## Prdx2 (Peroxiredoxin-2) in Rattus norvegicus

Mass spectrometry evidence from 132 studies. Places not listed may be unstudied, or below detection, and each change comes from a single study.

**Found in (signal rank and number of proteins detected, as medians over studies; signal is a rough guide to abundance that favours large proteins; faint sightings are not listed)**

- cerebrospinal fluid; no. 25 of 990 (1 study)
- lung; no. 59 of 5100 (3 studies, 56 to 71)
- cerebellar white matter; no. 58 of 4900 (1 study)
- cochlea; no. 39 of 2000 (1 study)
- INS-1 832/13 cells; no. 53 of 3200 (1 study)
- PC12 cells; no. 56 of 3600 (3 studies, 39 to 59)
- trigeminal ganglion; no. 66 of 4800 (1 study)
- cortical neurons; no. 55 of 3300 (2 studies, 13 to 97)
- spleen; no. 50 of 2600 (1 study)
- nucleus accumbens; no. 78 of 5900 (2 studies, 76 to 80)
- cultured neuronal cells; no. 82 of 6300 (1 study)
- Sertoli cells; no. 70 of 4400 (1 study)
- INS-1 cells; no. 76 of 5000 (1 study)
- cerebellum molecular layer; no. 77 of 5100 (1 study)
- right atrium; no. 82 of 5700 (1 study)
- medial prefrontal cortex; no. 78 of 4500 (1 study)
- cerebral cortex; no. 73 of 3900 (1 study)
- spinal cord; no. 92 of 5500 (4 studies, 78 to 110)
- left atrium; no. 93 of 5600 (1 study)
- ovary; no. 62 of 2400 (1 study)
- testis; no. 76 of 3000 (4 studies, 70 to 79)
- oligodendrocyte precursor cells; no. 82 of 3400 (1 study)
- primitive heart tube; no. 120 of 7100 (1 study)
- prostate; no. 96 of 3900 (1 study)
- brain; no. 91 of 3200 (9 studies, middle half 64 to 130)
- heart primordium; no. 150 of 7200 (1 study)
- left ventricle; no. 130 of 5400 (1 study)
- neocortex; no. 120 of 3300 (1 study)
- cardiomyocytes; no. 120 of 3500 (4 studies, 95 to 850)
- submandibular gland; no. 150 of 4700 (1 study)
- spinal dorsal horn; no. 91 of 1700 (1 study)
- blood; no. 90 of 1400 (1 study)
- cardiac fibroblasts; no. 130 of 2800 (1 study)
- astrocytes; no. 120 of 2200 (2 studies, 87 to 160)
- kidney; no. 170 of 4000 (6 studies, 150 to 340)
- thymus; no. 170 of 3800 (1 study)
- right ventricle; no. 160 of 3200 (2 studies, 130 to 190)
- heart ventricle; no. 140 of 2100 (1 study)
- heart left ventricle; no. 170 of 3000 (6 studies, 77 to 510)
- bronchoalveolar lavage fluid; no. 69 of 470 (1 study)
- hippocampus; no. 200 of 3800 (10 studies, middle half 120 to 270)
- retina; no. 75 of 520 (2 studies, 51 to 99)
- NR8383 cells; no. 200 of 3700 (2 studies, 190 to 210)
- tibialis anterior muscle; no. 84 of 640 (1 study)
- C6 cells; no. 110 of 1100 (2 studies, 91 to 130)
- saliva; no. 65 of 360 (1 study)
- ependymal cells; no. 120 of 1100 (1 study)
- kidney tubules; no. 280 of 5900 (1 study)
- bone marrow mesenchymal stromal cells; no. 320 of 7300 (1 study)
- skeletal muscle; no. 190 of 2600 (2 studies, 170 to 210)
- INS-1E cells; no. 320 of 6300 (2 studies, 310 to 330)
- heart; no. 180 of 2100 (14 studies, middle half 140 to 220)
- liver; no. 250 of 3300 (13 studies, middle half 240 to 440)
- lateral septum; no. 270 of 3800 (1 study)
- colon; no. 200 of 1800 (1 study)
- muscle; no. 180 of 1400 (1 study)
- frontal cortex; no. 370 of 5800 (2 studies, 170 to 580)
- NR8383 macrophages; no. 180 of 1300 (1 study)
- medial amygdala; no. 350 of 4500 (1 study)
- skin; no. 150 of 780 (1 study)
- periodontal ligament; no. 140 of 600 (1 study)
- spermatocytes; no. 400 of 4300 (1 study)
- RCS cells; no. 370 of 3400 (1 study)
- glomerulus; no. 500 of 6200 (1 study)
- neurointermediate lobe of pituitary; no. 560 of 7400 (2 studies, 340 to 790)
- gastrocnemius muscle; no. 170 of 400 (1 study)
- atrial cardiomyocytes; no. 570 of 4400 (1 study)
- visual cortex; no. 410 of 1900 (1 study)
- spermatids; no. 610 of 4200 (1 study)
- plantaris muscle; no. 320 of 1100 (1 study)
- urine; no. 480 of 1900 (1 study)
- primary hepatocytes; no. 550 of 2200 (1 study)
- cardiomyocyte-neuron co-culture; no. 640 of 2500 (1 study)
- R28 cells; no. 970 of 4200 (1 study)

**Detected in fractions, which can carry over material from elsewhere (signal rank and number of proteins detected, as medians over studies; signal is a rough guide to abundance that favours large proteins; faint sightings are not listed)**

- cultured neuronal cells, culture medium; no. 20 of 2900 (1 study)
- INS-1E cells, cytoplasm; no. 73 of 6800 (1 study)
- PC12 cells, culture medium; no. 100 of 1600 (2 studies, 81 to 130)
- striatum, membranes; no. 160 of 2400 (1 study)
- neonatal ventricular myocytes, culture medium; no. 90 of 620 (1 study)
- NR8383 macrophages, culture medium; no. 110 of 540 (1 study)
- C6 cells, culture medium; no. 120 of 630 (1 study)
- hippocampus, synaptoneurosomes; no. 300 of 3800 (1 study)
- juxtamedullary renal cortex, depleted of abundant proteins; no. 190 of 1500 (1 study)
- hippocampus, synaptosomes; no. 240 of 2100 (1 study)
- outer renal cortex, depleted of abundant proteins; no. 200 of 1500 (1 study)
- NR8383 cells, culture medium; no. 130 of 450 (1 study)
- prefrontal cortex, synaptosol; no. 180 of 850 (1 study)
- prefrontal cortex, non-synaptic mitochondria; no. 210 of 960 (1 study)
- prefrontal cortex, cytosol; no. 240 of 1200 (2 studies)
- frontal cortex, synaptosomes; no. 870 of 6700 (1 study)
- cultured neurons, membranes; no. 530 of 2300 (1 study)
- liver, microsomes; no. 980 of 5400 (1 study)
- brain, synaptic vesicles; no. 850 of 3200 (1 study)

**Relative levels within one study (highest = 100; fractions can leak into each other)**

- heart 100, brain 88, spleen 78, lung 64, down to liver 29
- lung 100, testis 69, kidney 61, skeletal muscle 40
- brain 100, testis 65, kidney 46, liver 30
- tumor cell spheroids 100, angiotumoroids 73, microvascular fragment spheroids 46
- fractions of INS-1E cells: cytoplasm 100, whole 21, nucleus 1, membranes 1

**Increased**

- angiotumoroids of primary rat breast tumor cells co-cultured with adipose-derived microvascular fragments in low-attachment culture vs spheroids of rat adipose-derived microvascular fragments grown in low-attachment culture | angiotumoroid (tumor cells plus microvascular fragments) vs microvascular fragment spheroid | 1.5x (n=4)
- membrane-enriched fraction of rat L6 myoblast cell line differentiated into myotubes | 7-day myotubes vs undifferentiated myoblasts | 2x (n=3)

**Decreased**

- colonic epithelial cells isolated from male Wistar Munich rats | bile acid diet (1% w/w, 10 days) vs control diet | 1.3x (n=5)
- neonatal rat ventricular myocytes in culture | Tbx18 transduction vs GFP transduction | 1.5x (n=5)

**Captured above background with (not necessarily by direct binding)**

- anti-AKAP2 immunoprecipitations from primary rat cardiac fibroblasts | AKAP2 immunoprecipitation vs control IgG | 3x (n=3)

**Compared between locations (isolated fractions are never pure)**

- decellularized extracellular matrix from adult Sprague-Dawley rat adrenal cortex | outer fraction vs inner fraction | 2.1x higher (n=6)
- Rattus norvegicus brain | synaptic vesicle fraction vs synaptosome fraction | 8.5x lower (n=3)
- Rattus norvegicus | brain vs liver | 3.5x higher (n=3)
- femoral bone tissue of rats | defect callus with scaffold vs contralateral bone, non-diabetic rats, 21 days | 1.5x lower (n=4)
- femoral bone tissue of rats | defect callus with scaffold vs contralateral bone, diabetic rats, 21 days | 1.6x lower (n=4)
- Rattus norvegicus INS-1E cells | cytoplasm vs total lysate | 3.7x higher (n=3)
- Rattus norvegicus INS-1E cells | membrane fraction vs total lysate | 30x lower (n=3)
- Rattus norvegicus INS-1E cells | nucleus vs total lysate | 16x lower (n=3)
- Rattus norvegicus | liver vs brain | 3.2x lower (n=8, technical repeats)
- Rattus norvegicus | lung vs kidney | 1.5x higher (n=4)
- Rattus norvegicus | testis vs liver, both fresh frozen | 2x higher (n=4)
- Rattus norvegicus | testis vs liver | 2x higher (n=3)